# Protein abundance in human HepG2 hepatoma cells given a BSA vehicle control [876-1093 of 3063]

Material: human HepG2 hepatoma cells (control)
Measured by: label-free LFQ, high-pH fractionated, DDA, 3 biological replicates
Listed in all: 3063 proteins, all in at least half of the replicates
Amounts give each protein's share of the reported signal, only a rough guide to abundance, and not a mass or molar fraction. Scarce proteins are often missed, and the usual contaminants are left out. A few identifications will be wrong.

876. ALDH3A2 (Aldehyde dehydrogenase family 3 member A2) — 230 ppm
877. AGMAT (Guanidino acid hydrolase, mitochondrial) — 230 ppm, found in 2 of 3
878. TFG (Protein TFG) — 230 ppm
879. GALM (Galactose mutarotase) — 230 ppm
880. RNPEP (Aminopeptidase B) — 230 ppm
881. PSMA3 (Proteasome subunit alpha type-3) — 230 ppm
882. ATP5PB (ATP synthase peripheral stalk subunit b, mitochondrial) — 230 ppm
883. TSFM (Elongation factor Ts, mitochondrial) — 230 ppm
884. HMGB3 (High mobility group protein B3) — 230 ppm
885. PDHA1 (Pyruvate dehydrogenase E1 component subunit alpha, somatic form, mitochondrial) — 230 ppm
886. LAMB1 (Laminin subunit beta-1) — 230 ppm
887. PAH (Phenylalanine-4-hydroxylase) — 230 ppm
888. ACIN1 (Apoptotic chromatin condensation inducer in the nucleus) — 230 ppm
889. IPO4 (Importin-4) — 230 ppm
890. BUB3 (Mitotic checkpoint protein BUB3) — 230 ppm
891. MCM2 (DNA replication licensing factor MCM2) — 230 ppm
892. COPZ1 (Coatomer subunit zeta-1) — 230 ppm
893. OGDH (2-oxoglutarate dehydrogenase complex component E1) — 230 ppm
894. NMT1 (Glycylpeptide N-tetradecanoyltransferase 1) — 230 ppm
895. SUPT16H (FACT complex subunit SPT16) — 230 ppm
896. PPIL1 (Peptidyl-prolyl cis-trans isomerase-like 1) — 230 ppm
897. ABHD14B (Putative protein-lysine deacylase ABHD14B) — 230 ppm
898. CHCHD3 (MICOS complex subunit MIC19) — 230 ppm
899. MRPL12 (Large ribosomal subunit protein bL12m) — 230 ppm, found in 2 of 3
900. ITPR2 (Inositol 1,4,5-trisphosphate-gated calcium channel ITPR2) — 230 ppm
901. FLOT1 (Flotillin-1) — 230 ppm
902. MAT2A (S-adenosylmethionine synthase isoform type-2) — 230 ppm
903. UBAP2L (Ubiquitin-associated protein 2-like) — 230 ppm
904. PSPC1 (Paraspeckle component 1) — 230 ppm
905. SMC4 (Structural maintenance of chromosomes protein 4) — 230 ppm
906. SPAG9 (C-Jun-amino-terminal kinase-interacting protein 4) — 230 ppm
907. NUP153 (Nuclear pore complex protein Nup153) — 220 ppm
908. SEC24C (Protein transport protein Sec24C) — 220 ppm
909. IPO7 (Importin-7) — 220 ppm
910. UBE2M (NEDD8-conjugating enzyme Ubc12) — 220 ppm
911. SCRN1 (Secernin-1) — 220 ppm
912. TGM2 (Protein-glutamine gamma-glutamyltransferase 2) — 220 ppm
913. CACYBP (Calcyclin-binding protein) — 220 ppm
914. NPC2 (NPC intracellular cholesterol transporter 2) — 220 ppm
915. DDT/DDTL (D-dopachrome decarboxylase) — 220 ppm
916. RBM8A (RNA-binding protein 8A) — 220 ppm
917. MAVS (Mitochondrial antiviral-signaling protein) — 220 ppm
918. TTLL12 (Tubulin--tyrosine ligase-like protein 12) — 220 ppm
919. PIPOX (Peroxisomal sarcosine oxidase) — 220 ppm
920. LRPAP1 (Alpha-2-macroglobulin receptor-associated protein) — 220 ppm
921. CPD (Carboxypeptidase D) — 220 ppm
922. KIFC1 (Kinesin-like protein KIFC1) — 220 ppm
923. GLRX5 (Glutaredoxin-related protein 5, mitochondrial) — 220 ppm
924. SAR1A (Small COPII coat GTPase SAR1A) — 220 ppm
925. JUP (Junction plakoglobin) — 220 ppm
926. FKBP5 (Peptidyl-prolyl cis-trans isomerase FKBP5) — 220 ppm
927. CIAPIN1 (Anamorsin) — 220 ppm
928. PACSIN2 (Protein kinase C and casein kinase substrate in neurons protein 2) — 220 ppm
929. DDX46 (Probable ATP-dependent RNA helicase DDX46) — 220 ppm
930. PGM3 (Phosphoacetylglucosamine mutase) — 220 ppm
931. AGFG1 (Arf-GAP domain and FG repeat-containing protein 1) — 220 ppm
932. MDN1 (Midasin) — 220 ppm
933. PDXDC1 (Pyridoxal-dependent decarboxylase domain-containing protein 1) — 220 ppm
934. TMEM214 (Transmembrane protein 214) — 220 ppm
935. ETHE1 (Persulfide dioxygenase ETHE1, mitochondrial) — 220 ppm
936. USP10 (Ubiquitin carboxyl-terminal hydrolase 10) — 220 ppm
937. COX7A2 (Cytochrome c oxidase subunit 7A2, mitochondrial) — 220 ppm, found in 2 of 3
938. CRYL1 (Lambda-crystallin homolog) — 220 ppm
939. TPP1 (Tripeptidyl-peptidase 1) — 220 ppm
940. S100A11 (Protein S100-A11) — 220 ppm
941. NUDT21 (Cleavage and polyadenylation specificity factor subunit 5) — 220 ppm
942. PGLS (6-phosphogluconolactonase) — 220 ppm
943. VSNL1 (Visinin-like protein 1) — 210 ppm
944. CHLSN (Protein cholesin) — 210 ppm
945. PEPD (Xaa-Pro dipeptidase) — 210 ppm
946. COTL1 (Coactosin-like protein) — 210 ppm
947. POFUT1 (GDP-fucose protein O-fucosyltransferase 1) — 210 ppm
948. PSMC4 (26S proteasome regulatory subunit 6B) — 210 ppm
949. NUP93 (Nuclear pore complex protein Nup93) — 210 ppm
950. H1-10 (Histone H1.10) — 210 ppm
951. SUGT1 (Protein SGT1 homolog) — 210 ppm
952. PITPNB (Phosphatidylinositol transfer protein beta isoform) — 210 ppm
953. COASY (Bifunctional coenzyme A synthase) — 210 ppm
954. PPT1 (Palmitoyl-protein thioesterase 1) — 210 ppm
955. DNPEP (Aspartyl aminopeptidase) — 210 ppm
956. USP14 (Ubiquitin carboxyl-terminal hydrolase 14) — 210 ppm
957. DCTN1 (Dynactin subunit 1) — 210 ppm
958. LRRFIP1 (Leucine-rich repeat flightless-interacting protein 1) — 210 ppm
959. TWF1 (Twinfilin-1) — 210 ppm
960. FTCD (Formimidoyltransferase-cyclodeaminase) — 210 ppm
961. ACSS3 (Acyl-CoA synthetase short-chain family member 3, mitochondrial) — 210 ppm
962. AFDN (Afadin) — 210 ppm
963. ARPC4 (Actin-related protein 2/3 complex subunit 4) — 210 ppm
964. STT3B (Dolichyl-diphosphooligosaccharide--protein glycosyltransferase subunit STT3B) — 210 ppm
965. SF3A3 (Splicing factor 3A subunit 3) — 210 ppm
966. ERLIN1 (Erlin-1) — 210 ppm
967. BOP1 (Ribosome biogenesis protein BOP1) — 210 ppm
968. PLOD2 (Procollagen-lysine,2-oxoglutarate 5-dioxygenase 2) — 210 ppm
969. DLAT (Dihydrolipoyllysine-residue acetyltransferase component of pyruvate dehydrogenase complex, mitochondrial) — 210 ppm
970. GGH (Gamma-glutamyl hydrolase) — 210 ppm
971. MYH14 (Myosin-14) — 210 ppm
972. CYP27A1 (Sterol 26-hydroxylase, mitochondrial) — 200 ppm
973. UCHL3 (Ubiquitin carboxyl-terminal hydrolase isozyme L3) — 200 ppm
974. SUPT6H (Transcription elongation factor SPT6) — 200 ppm
975. SAMHD1 (Deoxynucleoside triphosphate triphosphohydrolase SAMHD1) — 200 ppm
976. ECPAS (Proteasome adapter and scaffold protein ECM29) — 200 ppm
977. TXNDC17 (Thioredoxin domain-containing protein 17) — 200 ppm, found in 2 of 3
978. AP2B1 (AP-2 complex subunit beta) — 200 ppm
979. AGT (Angiotensinogen) — 200 ppm
980. NFS1 (Cysteine desulfurase) — 200 ppm
981. EIF3I (Eukaryotic translation initiation factor 3 subunit I) — 200 ppm
982. SPATS2L (SPATS2-like protein) — 200 ppm
983. UFM1 (Ubiquitin-fold modifier 1) — 200 ppm, found in 2 of 3
984. SON (Protein SON) — 200 ppm
985. RNF213 (E3 ubiquitin-protein ligase RNF213) — 200 ppm
986. STAT3 (Signal transducer and activator of transcription 3) — 200 ppm
987. SRP9 (Signal recognition particle 9 kDa protein) — 200 ppm, found in 2 of 3
988. RRM1 (Ribonucleoside-diphosphate reductase large subunit) — 200 ppm
989. ARFGAP1 (ADP-ribosylation factor GTPase-activating protein 1) — 200 ppm
990. PDCD11 (Protein RRP5 homolog) — 200 ppm
991. PTK7 (Inactive tyrosine-protein kinase 7) — 200 ppm
992. MYO18A (Unconventional myosin-XVIIIa) — 200 ppm
993. ARHGAP1 (Rho GTPase-activating protein 1) — 200 ppm
994. SUCLG1 (Succinate--CoA ligase [ADP/GDP-forming] subunit alpha, mitochondrial) — 200 ppm, found in 2 of 3
995. PCM1 (Pericentriolar material 1 protein) — 200 ppm
996. PLPBP (Pyridoxal phosphate homeostasis protein) — 200 ppm
997. NOMO1 (BOS complex subunit NOMO1) — 200 ppm
998. DNAJA1 (DnaJ homolog subfamily A member 1) — 200 ppm
999. RPL21 (Large ribosomal subunit protein eL21) — 200 ppm, found in 2 of 3
1000. NEU1 (Sialidase-1) — 200 ppm
1001. RPS27L/RPS27 (Ribosomal protein eS27-like) — 200 ppm, found in 2 of 3
1002. NSDHL (Sterol-4-alpha-carboxylate 3-dehydrogenase, decarboxylating) — 200 ppm
1003. PPIF (Peptidyl-prolyl cis-trans isomerase F, mitochondrial) — 200 ppm
1004. GGT1/GGT3P/GGT2P (Glutathione hydrolase 1 proenzyme) — 200 ppm
1005. DNAJC7 (DnaJ homolog subfamily C member 7) — 200 ppm
1006. YAP1 (Transcriptional coactivator YAP1) — 200 ppm
1007. NAMPT (Nicotinamide phosphoribosyltransferase) — 200 ppm
1008. LAMP2 (Lysosome-associated membrane glycoprotein 2) — 200 ppm, found in 2 of 3
1009. PNPT1 (Polyribonucleotide nucleotidyltransferase 1, mitochondrial) — 200 ppm
1010. MACROH2A1 (Core histone macro-H2A.1) — 200 ppm
1011. TST (Thiosulfate sulfurtransferase) — 200 ppm
1012. PRRC2C (Protein PRRC2C) — 200 ppm
1013. CLUH (Clustered mitochondria protein homolog) — 200 ppm
1014. ERAP1 (Endoplasmic reticulum aminopeptidase 1) — 200 ppm
1015. MTA2 (Metastasis-associated protein MTA2) — 200 ppm
1016. RAC1/RAC3/RAC2 (Ras-related C3 botulinum toxin substrate 1) — 190 ppm, found in 2 of 3
1017. TGOLN2 (Trans-Golgi network integral membrane protein 2) — 190 ppm
1018. SRP72 (Signal recognition particle subunit SRP72) — 190 ppm
1019. HAT1 (Histone acetyltransferase type B catalytic subunit) — 190 ppm
1020. PPP1R7 (Protein phosphatase 1 regulatory subunit 7) — 190 ppm
1021. ATXN10 (Ataxin-10) — 190 ppm, found in 2 of 3
1022. DHX30 (ATP-dependent RNA helicase DHX30) — 190 ppm
1023. RTN4 (Reticulon-4) — 190 ppm
1024. CNOT1 (CCR4-NOT transcription complex subunit 1) — 190 ppm
1025. ATP5F1C (ATP synthase F(1) complex subunit gamma, mitochondrial) — 190 ppm
1026. SARS1 (Serine--tRNA ligase, cytoplasmic) — 190 ppm
1027. NUP98 (Nuclear pore complex protein Nup98-Nup96) — 190 ppm
1028. FLOT2 (Flotillin-2) — 190 ppm
1029. SURF4 (Surfeit locus protein 4) — 190 ppm
1030. EHBP1 (EH domain-binding protein 1) — 190 ppm
1031. PSMB2 (Proteasome subunit beta type-2) — 190 ppm
1032. PSMD6 (26S proteasome non-ATPase regulatory subunit 6) — 190 ppm, found in 2 of 3
1033. DDI2 (Protein DDI1 homolog 2) — 190 ppm
1034. NAP1L1 (Nucleosome assembly protein 1-like 1) — 190 ppm
1035. MRPS27 (Small ribosomal subunit protein mS27) — 190 ppm
1036. RIF1 (Telomere-associated protein RIF1) — 190 ppm
1037. PSPH (Phosphoserine phosphatase) — 190 ppm
1038. EIF5 (Eukaryotic translation initiation factor 5) — 190 ppm
1039. ATP1B3 (Sodium/potassium-transporting ATPase subunit beta-3) — 190 ppm
1040. CPNE3 (Copine-3) — 190 ppm
1041. CHDH (Choline dehydrogenase, mitochondrial) — 190 ppm
1042. SNRPE (Small nuclear ribonucleoprotein E) — 190 ppm, found in 2 of 3
1043. DNM1L (Dynamin-1-like protein) — 190 ppm
1044. EIF3H (Eukaryotic translation initiation factor 3 subunit H) — 190 ppm
1045. FDFT1 (Squalene synthase) — 190 ppm
1046. ANXA11 (Annexin A11) — 190 ppm
1047. CLINT1 (Clathrin interactor 1) — 190 ppm
1048. PFDN2 (Prefoldin subunit 2) — 190 ppm
1049. PCCA (Propionyl-CoA carboxylase alpha chain, mitochondrial) — 190 ppm
1050. ADD1 (Alpha-adducin) — 190 ppm
1051. DKC1 (H/ACA ribonucleoprotein complex subunit DKC1) — 190 ppm
1052. XPNPEP1 (Xaa-Pro aminopeptidase 1) — 190 ppm
1053. RHOC (Rho-related GTP-binding protein RhoC) — 190 ppm, found in 2 of 3
1054. GSTT1 (Glutathione S-transferase theta-1) — 190 ppm
1055. CTSA (Lysosomal protective protein) — 180 ppm
1056. EPS15L1 (Epidermal growth factor receptor substrate 15-like 1) — 180 ppm
1057. ADD3 (Gamma-adducin) — 180 ppm
1058. SDAD1 (Protein SDA1 homolog) — 180 ppm
1059. PGM2 (Phosphopentomutase) — 180 ppm
1060. TARDBP (TAR DNA-binding protein 43) — 180 ppm
1061. VAPB (Vesicle-associated membrane protein-associated protein B/C) — 180 ppm
1062. EIF2S2 (Eukaryotic translation initiation factor 2 subunit 2) — 180 ppm
1063. UQCRB (Cytochrome b-c1 complex subunit 7) — 180 ppm
1064. DSG2 (Desmoglein-2) — 180 ppm
1065. GPD1 (Glycerol-3-phosphate dehydrogenase [NAD(+)], cytoplasmic) — 180 ppm
1066. RAB2A (Ras-related protein Rab-2A) — 180 ppm
1067. SEC63 (Translocation protein SEC63 homolog) — 180 ppm
1068. LANCL1 (Glutathione S-transferase LANCL1) — 180 ppm
1069. UBE2D2 (Ubiquitin-conjugating enzyme E2 D2) — 180 ppm, found in 2 of 3
1070. MYO1B (Unconventional myosin-Ib) — 180 ppm
1071. SNW1 (SNW domain-containing protein 1) — 180 ppm
1072. FUBP3 (Far upstream element-binding protein 3) — 180 ppm
1073. MMUT (Methylmalonyl-CoA mutase, mitochondrial) — 180 ppm
1074. KLC1 (Kinesin light chain 1) — 180 ppm
1075. TXNRD1 (Thioredoxin reductase 1, cytoplasmic) — 180 ppm
1076. ARID3A (AT-rich interactive domain-containing protein 3A) — 180 ppm
1077. PPP1R12A (Protein phosphatase 1 regulatory subunit 12A) — 180 ppm
1078. ATP6V1B2 (V-type proton ATPase subunit B, brain isoform) — 180 ppm
1079. PDS5A (Sister chromatid cohesion protein PDS5 homolog A) — 180 ppm
1080. VAMP3 (Vesicle-associated membrane protein 3) — 180 ppm, found in 2 of 3
1081. HNRNPUL1 (Heterogeneous nuclear ribonucleoprotein U-like protein 1) — 180 ppm
1082. CAPN1 (Calpain-1 catalytic subunit) — 180 ppm
1083. ARFGAP2 (ADP-ribosylation factor GTPase-activating protein 2) — 180 ppm
1084. DNTTIP2 (Deoxynucleotidyltransferase terminal-interacting protein 2) — 180 ppm
1085. REEP6 (Receptor expression-enhancing protein 6) — 180 ppm, found in 2 of 3
1086. MESD (LRP chaperone MESD) — 180 ppm
1087. SULT2A1 (Sulfotransferase 2A1) — 180 ppm
1088. HSPA4L (Heat shock 70 kDa protein 4L) — 180 ppm
1089. SDHA (Succinate dehydrogenase [ubiquinone] flavoprotein subunit, mitochondrial) — 180 ppm
1090. OTUB1 (Ubiquitin thioesterase OTUB1) — 180 ppm
1091. HNRNPUL2 (Heterogeneous nuclear ribonucleoprotein U-like protein 2) — 180 ppm
1092. CCAR1 (Cell division cycle and apoptosis regulator protein 1) — 180 ppm
1093. ARHGDIA (Rho GDP-dissociation inhibitor 1) — 180 ppm